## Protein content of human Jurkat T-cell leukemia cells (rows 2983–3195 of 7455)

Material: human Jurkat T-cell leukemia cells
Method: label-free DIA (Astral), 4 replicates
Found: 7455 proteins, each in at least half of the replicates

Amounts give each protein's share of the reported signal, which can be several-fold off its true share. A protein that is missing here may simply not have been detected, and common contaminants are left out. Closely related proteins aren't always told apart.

{"gene": "PAXBP1", "amount (ppm)": 33}
{"gene": "SPAG7", "amount (ppm)": 33}
{"gene": "CDC27", "amount (ppm)": 33}
{"gene": "BAG5", "amount (ppm)": 33}
{"gene": "ARFIP1", "amount (ppm)": 33}
{"gene": "CHCHD6", "amount (ppm)": 33}
{"gene": "UTP6", "amount (ppm)": 33}
{"gene": "OBSCN", "amount (ppm)": 33}
{"gene": "SUN2", "amount (ppm)": 33}
{"gene": "CKS2", "amount (ppm)": 33}
{"gene": "RPS27A", "amount (ppm)": 33}
{"gene": "MRPL58", "amount (ppm)": 33}
{"gene": "SNUPN", "amount (ppm)": 33}
{"gene": "PTER", "amount (ppm)": 33}
{"gene": "RAB29", "amount (ppm)": 33}
{"gene": "TOR1A", "amount (ppm)": 33}
{"gene": "DDX49", "amount (ppm)": 33}
{"gene": "MYL6B", "amount (ppm)": 33}
{"gene": "PPP2R5A", "amount (ppm)": 33}
{"gene": "MCRIP1", "amount (ppm)": 33}
{"gene": "COG5", "amount (ppm)": 33}
{"gene": "PDPR", "amount (ppm)": 33}
{"gene": "ACTR1B", "amount (ppm)": 33}
{"gene": "INTS11", "amount (ppm)": 33}
{"gene": "TONSL", "amount (ppm)": 33}
{"gene": "DNTTIP2", "amount (ppm)": 33}
{"gene": "ACAD8", "amount (ppm)": 33}
{"gene": "CDK4", "amount (ppm)": 33}
{"gene": "NT5DC2", "amount (ppm)": 33}
{"gene": "SRPK2", "amount (ppm)": 32}
{"gene": "EIF4G3", "amount (ppm)": 32}
{"gene": "PCYT1A", "amount (ppm)": 32}
{"gene": "FAHD2A/FAHD2B", "amount (ppm)": 32}
{"gene": "MRPL4", "amount (ppm)": 32}
{"gene": "PAXX", "amount (ppm)": 32}
{"gene": "PI16", "amount (ppm)": 32}
{"gene": "RAB43", "amount (ppm)": 32}
{"gene": "CLK3", "amount (ppm)": 32}
{"gene": "MRPL40", "amount (ppm)": 32}
{"gene": "ASAH1", "amount (ppm)": 32}
{"gene": "RWDD4", "amount (ppm)": 32}
{"gene": "CUL5", "amount (ppm)": 32}
{"gene": "TBC1D4", "amount (ppm)": 32}
{"gene": "DPH5", "amount (ppm)": 32}
{"gene": "C1D", "amount (ppm)": 32}
{"gene": "TKFC", "amount (ppm)": 32}
{"gene": "GTSF1", "amount (ppm)": 32}
{"gene": "UBE2Z", "amount (ppm)": 32}
{"gene": "SREK1", "amount (ppm)": 32}
{"gene": "KCMF1", "amount (ppm)": 32}
{"gene": "LAGE3", "amount (ppm)": 32}
{"gene": "BROX", "amount (ppm)": 32}
{"gene": "LANCL2", "amount (ppm)": 32}
{"gene": "NUP88", "amount (ppm)": 32}
{"gene": "RAB33A", "amount (ppm)": 32}
{"gene": "RAD50", "amount (ppm)": 32}
{"gene": "DMAP1", "amount (ppm)": 32}
{"gene": "MPHOSPH6", "amount (ppm)": 32}
{"gene": "SEC11C", "amount (ppm)": 32}
{"gene": "VPS33B", "amount (ppm)": 32}
{"gene": "RMDN3", "amount (ppm)": 32}
{"gene": "BRAT1", "amount (ppm)": 32}
{"gene": "MDC1", "amount (ppm)": 32}
{"gene": "SMPD4", "amount (ppm)": 32}
{"gene": "PRRC2A", "amount (ppm)": 32}
{"gene": "ABHD16A", "amount (ppm)": 32}
{"gene": "DERA", "amount (ppm)": 32}
{"gene": "LEO1", "amount (ppm)": 32}
{"gene": "MBOAT7", "amount (ppm)": 32}
{"gene": "DDX31", "amount (ppm)": 32}
{"gene": "ORC3", "amount (ppm)": 32}
{"gene": "MT-ND2", "amount (ppm)": 32}
{"gene": "NR2C1", "amount (ppm)": 32}
{"gene": "GGA1", "amount (ppm)": 32}
{"gene": "TIMM21", "amount (ppm)": 32}
{"gene": "RABL6", "amount (ppm)": 32}
{"gene": "POLR3C", "amount (ppm)": 32}
{"gene": "NT5C", "amount (ppm)": 32}
{"gene": "ADD2", "amount (ppm)": 32}
{"gene": "GTPBP10", "amount (ppm)": 32}
{"gene": "AP3S1", "amount (ppm)": 32}
{"gene": "MLKL", "amount (ppm)": 31}
{"gene": "ALG8", "amount (ppm)": 31}
{"gene": "MAP2K3", "amount (ppm)": 31}
{"gene": "SKAP1", "amount (ppm)": 31}
{"gene": "ALG5", "amount (ppm)": 31}
{"gene": "KTI12", "amount (ppm)": 31}
{"gene": "ARL6IP4", "amount (ppm)": 31}
{"gene": "EHD4", "amount (ppm)": 31}
{"gene": "LARS2", "amount (ppm)": 31}
{"gene": "CHEK1", "amount (ppm)": 31}
{"gene": "PUM1", "amount (ppm)": 31}
{"gene": "ARMC8", "amount (ppm)": 31}
{"gene": "PHKB", "amount (ppm)": 31}
{"gene": "FAM32A", "amount (ppm)": 31}
{"gene": "TIMELESS", "amount (ppm)": 31}
{"gene": "TMEM126A", "amount (ppm)": 31}
{"gene": "TENT4B", "amount (ppm)": 31}
{"gene": "PTRH1", "amount (ppm)": 31}
{"gene": "CDKAL1", "amount (ppm)": 31}
{"gene": "SERPINH1", "amount (ppm)": 31}
{"gene": "ECPAS", "amount (ppm)": 31}
{"gene": "PRKACA", "amount (ppm)": 31}
{"gene": "POP4", "amount (ppm)": 31}
{"gene": "PRKACG", "amount (ppm)": 31}
{"gene": "WTAP", "amount (ppm)": 31}
{"gene": "RBM48", "amount (ppm)": 31}
{"gene": "PEX5", "amount (ppm)": 31}
{"gene": "AKAP9", "amount (ppm)": 31}
{"gene": "SARS2", "amount (ppm)": 31}
{"gene": "MAVS", "amount (ppm)": 31}
{"gene": "NRF1", "amount (ppm)": 31}
{"gene": "PUM2", "amount (ppm)": 31}
{"gene": "PPWD1", "amount (ppm)": 31}
{"gene": "KNOP1", "amount (ppm)": 31}
{"gene": "DOHH", "amount (ppm)": 31}
{"gene": "SLC25A22", "amount (ppm)": 31}
{"gene": "TUBGCP2", "amount (ppm)": 31}
{"gene": "GNPDA2", "amount (ppm)": 31}
{"gene": "TDP2", "amount (ppm)": 31}
{"gene": "NIT1", "amount (ppm)": 31}
{"gene": "SFXN3", "amount (ppm)": 31}
{"gene": "TRAPPC8", "amount (ppm)": 31}
{"gene": "RINT1", "amount (ppm)": 31}
{"gene": "SFXN4", "amount (ppm)": 31}
{"gene": "CARS2", "amount (ppm)": 31}
{"gene": "MSRA", "amount (ppm)": 31}
{"gene": "BMI1", "amount (ppm)": 31}
{"gene": "TXN2", "amount (ppm)": 31}
{"gene": "WASHC5", "amount (ppm)": 31}
{"gene": "PARP14", "amount (ppm)": 31}
{"gene": "IAH1", "amount (ppm)": 31}
{"gene": "RBM33", "amount (ppm)": 30}
{"gene": "KIN", "amount (ppm)": 30}
{"gene": "BPHL", "amount (ppm)": 30}
{"gene": "DNAJC5", "amount (ppm)": 30}
{"gene": "EXOC2", "amount (ppm)": 30}
{"gene": "MAPT", "amount (ppm)": 30}
{"gene": "VKORC1L1", "amount (ppm)": 30}
{"gene": "AHCTF1", "amount (ppm)": 30}
{"gene": "TRMT1L", "amount (ppm)": 30}
{"gene": "MED17", "amount (ppm)": 30}
{"gene": "TP53BP1", "amount (ppm)": 30}
{"gene": "EIF4E2", "amount (ppm)": 30}
{"gene": "FXR2", "amount (ppm)": 30}
{"gene": "FOXK2", "amount (ppm)": 30}
{"gene": "RNF113A", "amount (ppm)": 30}
{"gene": "NCOR1", "amount (ppm)": 30}
{"gene": "PARP12", "amount (ppm)": 30}
{"gene": "MOCS2", "amount (ppm)": 30}
{"gene": "NEK7", "amount (ppm)": 30}
{"gene": "EXOSC5", "amount (ppm)": 30}
{"gene": "RBM6", "amount (ppm)": 30}
{"gene": "GLA", "amount (ppm)": 30}
{"gene": "RSL24D1", "amount (ppm)": 30}
{"gene": "CNOT2", "amount (ppm)": 30}
{"gene": "NAAA", "amount (ppm)": 30}
{"gene": "KIF23", "amount (ppm)": 30}
{"gene": "SMYD3", "amount (ppm)": 30}
{"gene": "DAGLB", "amount (ppm)": 30}
{"gene": "MIEN1", "amount (ppm)": 30}
{"gene": "TMBIM6", "amount (ppm)": 30}
{"gene": "CASP2", "amount (ppm)": 30}
{"gene": "SYVN1", "amount (ppm)": 30}
{"gene": "EMC8", "amount (ppm)": 30}
{"gene": "PCCB", "amount (ppm)": 30}
{"gene": "GSDMD", "amount (ppm)": 30}
{"gene": "DCAF1", "amount (ppm)": 30}
{"gene": "STX7", "amount (ppm)": 30}
{"gene": "ANKRD17", "amount (ppm)": 30}
{"gene": "MRPL30", "amount (ppm)": 30}
{"gene": "SEMA4D", "amount (ppm)": 30}
{"gene": "BABAM2", "amount (ppm)": 30}
{"gene": "PDE6D", "amount (ppm)": 30}
{"gene": "GOLGA4", "amount (ppm)": 30}
{"gene": "PTTG1IP", "amount (ppm)": 30}
{"gene": "DSG2", "amount (ppm)": 30}
{"gene": "ZCCHC8", "amount (ppm)": 30}
{"gene": "ERAL1", "amount (ppm)": 30}
{"gene": "ADO", "amount (ppm)": 30}
{"gene": "SETD3", "amount (ppm)": 30}
{"gene": "USP22", "amount (ppm)": 30}
{"gene": "RPS19BP1", "amount (ppm)": 30}
{"gene": "ACY1", "amount (ppm)": 30}
{"gene": "APOBEC3C", "amount (ppm)": 30}
{"gene": "COX15", "amount (ppm)": 30}
{"gene": "CTSB", "amount (ppm)": 30}
{"gene": "NSMAF", "amount (ppm)": 30}
{"gene": "WIPF1", "amount (ppm)": 29}
{"gene": "TFIP11", "amount (ppm)": 29}
{"gene": "AKT1S1", "amount (ppm)": 29}
{"gene": "NFU1", "amount (ppm)": 29}
{"gene": "SCYL1", "amount (ppm)": 29}
{"gene": "POLA2", "amount (ppm)": 29}
{"gene": "ATG4B", "amount (ppm)": 29}
{"gene": "CCDC134", "amount (ppm)": 29}
{"gene": "GGPS1", "amount (ppm)": 29}
{"gene": "POGZ", "amount (ppm)": 29}
{"gene": "TMEM161A", "amount (ppm)": 29}
{"gene": "SUGP1", "amount (ppm)": 29}
{"gene": "DSN1", "amount (ppm)": 29}
{"gene": "VPS33A", "amount (ppm)": 29}
{"gene": "SDHAF3", "amount (ppm)": 29}
{"gene": "RIOX1", "amount (ppm)": 29}
{"gene": "TXNRD2", "amount (ppm)": 29}
{"gene": "ETFDH", "amount (ppm)": 29}
{"gene": "CLCN7", "amount (ppm)": 29}
{"gene": "COIL", "amount (ppm)": 29}
{"gene": "MED18", "amount (ppm)": 29}
{"gene": "TFB1M", "amount (ppm)": 29}
{"gene": "IDE", "amount (ppm)": 29}
{"gene": "HIP1R", "amount (ppm)": 29}
{"gene": "SLU7", "amount (ppm)": 29}